Title: Proteome changes after shRNA knockdown of HDAC4 in human UPMM3 uveal melanoma cells

HDAC4 is a class IIa histone deacetylase that moves between nucleus and cytoplasm and represses MEF2-family and other transcription factors; in uveal melanoma it has been proposed as a target, but in this study neither its inhibition nor its knockdown strongly affected cell viability. Patient-derived UPMM3 cells were stably transduced with two different lentiviral shRNAs against HDAC4 and compared with cells carrying a scrambled shRNA. Whole-cell lysates were measured by label-free mass spectrometry.

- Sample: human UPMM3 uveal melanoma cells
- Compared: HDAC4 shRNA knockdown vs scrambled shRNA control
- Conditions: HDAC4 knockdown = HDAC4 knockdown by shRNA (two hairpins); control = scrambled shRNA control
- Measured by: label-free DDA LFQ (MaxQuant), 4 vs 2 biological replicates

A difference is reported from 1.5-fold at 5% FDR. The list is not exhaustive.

Of 2510 proteins compared, none was higher and 1 lower in “HDAC4 knockdown” than in “control”.

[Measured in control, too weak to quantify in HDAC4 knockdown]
gene	protein name	replicates detected
HDAC4	Histone deacetylase 4	2/2

HDAC4 was detected in the control cells but not in any knockdown sample, which confirms the knockdown. Few proteins met the threshold for change, in line with only modest effects of HDAC4 loss on these cells.